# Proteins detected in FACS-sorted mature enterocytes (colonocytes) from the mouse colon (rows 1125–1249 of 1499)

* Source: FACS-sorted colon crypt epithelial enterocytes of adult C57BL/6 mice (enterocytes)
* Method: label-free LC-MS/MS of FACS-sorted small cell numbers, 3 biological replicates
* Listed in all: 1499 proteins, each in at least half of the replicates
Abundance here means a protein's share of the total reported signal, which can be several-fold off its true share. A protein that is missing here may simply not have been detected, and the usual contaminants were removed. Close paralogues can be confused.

Smarcd2 (SWI/SNF-related matrix-associated actin-dependent regulator of chromatin subfamily D member 2): 41 ppm; Ddc (Aromatic-L-amino-acid decarboxylase): 41 ppm; Ostf1 (Osteoclast-stimulating factor 1): 41 ppm; Tmem43 (Transmembrane protein 43): 41 ppm; Irgm1 (Immunity-related GTPase family M protein 1): 41 ppm; Mcm2 (DNA replication licensing factor MCM2): 41 ppm, detected in 2 of 3; B3gnt7 (UDP-GlcNAc:betaGal beta-1,3-N-acetylglucosaminyltransferase 7): 41 ppm; Mrps35 (Small ribosomal subunit protein mS35): 40 ppm, detected in 2 of 3; Acot8 (Acyl-coenzyme A thioesterase 8): 40 ppm, detected in 2 of 3; Ddx6 (Probable ATP-dependent RNA helicase DDX6): 40 ppm, detected in 2 of 3; Golim4 (Golgi integral membrane protein 4): 40 ppm; Ndrg1 (Protein NDRG1): 40 ppm, detected in 2 of 3; Rab18 (Ras-related protein Rab-18): 40 ppm, detected in 2 of 3; Safb (Scaffold attachment factor B1): 40 ppm, detected in 2 of 3; Nqo1 (NAD(P)H dehydrogenase [quinone] 1): 40 ppm; Q91V76 (Ester hydrolase C11orf54 homolog): 40 ppm, detected in 2 of 3; Galnt4 (Polypeptide N-acetylgalactosaminyltransferase 4): 40 ppm; S100a11 (Protein S100-A11): 40 ppm, detected in 2 of 3; P01878 (Ig alpha chain C region): 40 ppm, detected in 2 of 3.
Slc4a7 (Sodium bicarbonate cotransporter 3): 39 ppm; Psmb10 (Proteasome subunit beta type-10): 39 ppm; Lin7c/Lin7a (Protein lin-7 homolog C): 39 ppm, detected in 2 of 3; Zc3h18 (Zinc finger CCCH domain-containing protein 18): 39 ppm, detected in 2 of 3; Arpc2 (Actin-related protein 2/3 complex subunit 2): 39 ppm, detected in 2 of 3; Farsb (Phenylalanine--tRNA ligase beta subunit): 39 ppm, detected in 2 of 3; Cbx1 (Chromobox protein homolog 1): 39 ppm, detected in 2 of 3; Mrpl58 (Large ribosomal subunit protein mL62): 39 ppm; Galm (Galactose mutarotase): 39 ppm, detected in 2 of 3; Txndc17 (Thioredoxin domain-containing protein 17): 39 ppm; Mrps2 (Small ribosomal subunit protein uS2m): 39 ppm; Map7 (Ensconsin): 38 ppm; Dcxr (L-xylulose reductase): 38 ppm; H2-D1 (H-2 class I histocompatibility antigen, D-B alpha chain): 38 ppm, detected in 2 of 3; Rbm47 (RNA-binding protein 47): 38 ppm, detected in 2 of 3; Tnpo1/Tnpo2 (Transportin-1): 38 ppm; Faf2 (FAS-associated factor 2): 38 ppm; Slc3a2 (Amino acid transporter heavy chain SLC3A2): 38 ppm; Nup93 (Nuclear pore complex protein Nup93): 38 ppm, detected in 2 of 3.
Got1 (Aspartate aminotransferase, cytoplasmic): 38 ppm, detected in 2 of 3; Carhsp1 (Calcium-regulated heat stable protein 1): 38 ppm, detected in 2 of 3; Aldh16a1 (Aldehyde dehydrogenase family 16 member A1): 38 ppm, detected in 2 of 3; Tax1bp3 (Tax1-binding protein 3): 38 ppm; Mrpl11 (Large ribosomal subunit protein uL11m): 37 ppm; Fdxr (NADPH:adrenodoxin oxidoreductase, mitochondrial): 37 ppm; Impa1 (Inositol monophosphatase 1): 37 ppm, detected in 2 of 3; Prpf40a (Pre-mRNA-processing factor 40 homolog A): 37 ppm, detected in 2 of 3; Hnrnpul1 (Heterogeneous nuclear ribonucleoprotein U-like protein 1): 37 ppm, detected in 2 of 3; Gatad2a (Transcriptional repressor p66 alpha): 37 ppm; Aldh1a1 (Aldehyde dehydrogenase 1A1): 37 ppm; Csde1 (Cold shock domain-containing protein E1): 37 ppm; CMC1_MOUSE (Calcium-binding mitochondrial carrier protein Aralar1): 37 ppm; Pycr2 (Pyrroline-5-carboxylate reductase 2): 37 ppm, detected in 2 of 3; Mrpl28 (Large ribosomal subunit protein bL28m): 36 ppm, detected in 2 of 3; Csad (Cysteine sulfinic acid decarboxylase): 36 ppm, detected in 2 of 3; Adsl (Adenylosuccinate lyase): 36 ppm, detected in 2 of 3; Acot13 (Acyl-coenzyme A thioesterase 13): 36 ppm; Cand1 (Cullin-associated NEDD8-dissociated protein 1): 36 ppm, detected in 2 of 3.
Pkp3 (Plakophilin-3): 36 ppm; Eif2s2 (Eukaryotic translation initiation factor 2 subunit 2): 36 ppm, detected in 2 of 3; Ndufs7 (NADH dehydrogenase [ubiquinone] iron-sulfur protein 7, mitochondrial): 36 ppm; Tpd52l2 (Tumor protein D54): 36 ppm; Afdn (Afadin): 36 ppm, detected in 2 of 3; Rabac1 (Prenylated Rab acceptor protein 1): 36 ppm, detected in 2 of 3; Ktn1 (Kinectin): 36 ppm; Rab25 (Ras-related protein Rab-25): 36 ppm; Mif (Macrophage migration inhibitory factor): 35 ppm, detected in 2 of 3; Htra2 (Serine protease HTRA2, mitochondrial): 35 ppm; Gcdh (Glutaryl-CoA dehydrogenase, mitochondrial): 35 ppm; Camk2d (Calcium/calmodulin-dependent protein kinase type II subunit delta): 35 ppm; Cela1 (Chymotrypsin-like elastase family member 1): 35 ppm, detected in 2 of 3; NUP53_MOUSE (Nucleoporin NUP53): 35 ppm; Ftl1 (Ferritin light chain 1): 35 ppm, detected in 2 of 3; Acad10 (Acyl-CoA dehydrogenase family member 10): 35 ppm; Irf2bp2 (Interferon regulatory factor 2-binding protein 2): 34 ppm, detected in 2 of 3; Lpp (Lipoma-preferred partner homolog): 34 ppm, detected in 2 of 3; Abhd11 (sn-1-specific diacylglycerol lipase ABHD11): 34 ppm, detected in 2 of 3.
Bcl2l14 (Apoptosis facilitator Bcl-2-like protein 14): 34 ppm, detected in 2 of 3; Srp68 (Signal recognition particle subunit SRP68): 34 ppm; APEH_MOUSE (Acylamino-acid-releasing enzyme): 34 ppm, detected in 2 of 3; Cpt1a (Carnitine O-palmitoyltransferase 1, liver isoform): 34 ppm, detected in 2 of 3; Cops4 (COP9 signalosome complex subunit 4): 34 ppm; Fads2 (Acyl-CoA 6-desaturase): 34 ppm; Sae1 (SUMO-activating enzyme subunit 1): 34 ppm, detected in 2 of 3; Nars1 (Asparagine--tRNA ligase, cytoplasmic): 34 ppm, detected in 2 of 3; Khdrbs1 (KH domain-containing, RNA-binding, signal transduction-associated protein 1): 34 ppm, detected in 2 of 3; Iars1 (Isoleucine--tRNA ligase, cytoplasmic): 34 ppm; Kpna2 (Importin subunit alpha-1): 34 ppm; Man2b1 (Lysosomal alpha-mannosidase): 34 ppm; Tsfm (Elongation factor Ts, mitochondrial): 34 ppm, detected in 2 of 3; Pfas (Phosphoribosylformylglycinamidine synthase): 34 ppm, detected in 2 of 3; Polr2b (DNA-directed RNA polymerase II subunit RPB2): 34 ppm; Wdr5 (WD repeat-containing protein 5): 34 ppm, detected in 2 of 3; Rhog (Rho-related GTP-binding protein RhoG): 33 ppm; Cbs (Cystathionine beta-synthase): 33 ppm; Larp1 (La-related protein 1): 33 ppm, detected in 2 of 3.
Gls (Glutaminase kidney isoform, mitochondrial): 33 ppm, detected in 2 of 3; Tmed4 (Transmembrane emp24 domain-containing protein 4): 33 ppm, detected in 2 of 3; PREB_MOUSE (Prolactin regulatory element-binding protein): 33 ppm; Eci2 (Enoyl-CoA delta isomerase 2): 33 ppm; Sugt1 (Protein SGT1 homolog): 33 ppm, detected in 2 of 3; Ufc1 (Ubiquitin-fold modifier-conjugating enzyme 1): 33 ppm, detected in 2 of 3; Idi1 (Isopentenyl-diphosphate Delta-isomerase 1): 32 ppm, detected in 2 of 3; Pura (Transcriptional activator protein Pur-alpha): 32 ppm, detected in 2 of 3; Emc1 (ER membrane protein complex subunit 1): 32 ppm; Smu1 (WD40 repeat-containing protein SMU1): 32 ppm, detected in 2 of 3; Gstt3 (Glutathione S-transferase theta-3): 32 ppm, detected in 2 of 3; Sfxn3 (Sideroflexin-3): 32 ppm, detected in 2 of 3; Rad23b (UV excision repair protein RAD23 homolog B): 32 ppm, detected in 2 of 3; Fuom (Fucose mutarotase): 32 ppm, detected in 2 of 3; Mtpn (Myotrophin): 32 ppm, detected in 2 of 3; Psmd5 (26S proteasome non-ATPase regulatory subunit 5): 32 ppm; Magt1 (Dolichyl-diphosphooligosaccharide--protein glycosyltransferase subunit MAGT1): 32 ppm; Qdpr (Dihydropteridine reductase): 32 ppm, detected in 2 of 3; Ssrp1 (FACT complex subunit SSRP1): 32 ppm, detected in 2 of 3.
Rab3d (Ras-related protein Rab-3D): 32 ppm, detected in 2 of 3; Sf3b4 (Splicing factor 3B subunit 4): 31 ppm, detected in 2 of 3; Coa3 (Cytochrome c oxidase assembly factor 3 homolog, mitochondrial): 31 ppm, detected in 2 of 3; Nudt21 (Cleavage and polyadenylation specificity factor subunit 5): 31 ppm; Golga5 (Golgin subfamily A member 5): 31 ppm; Tpp1 (Tripeptidyl-peptidase 1): 31 ppm, detected in 2 of 3; Slc25a20 (Mitochondrial carnitine/acylcarnitine carrier protein): 31 ppm; Mrps7 (Small ribosomal subunit protein uS7m): 31 ppm; Fmr1 (Fragile X messenger ribonucleoprotein 1): 30 ppm; Bax (Apoptosis regulator BAX): 30 ppm; Scamp2 (Secretory carrier-associated membrane protein 2): 30 ppm, detected in 2 of 3.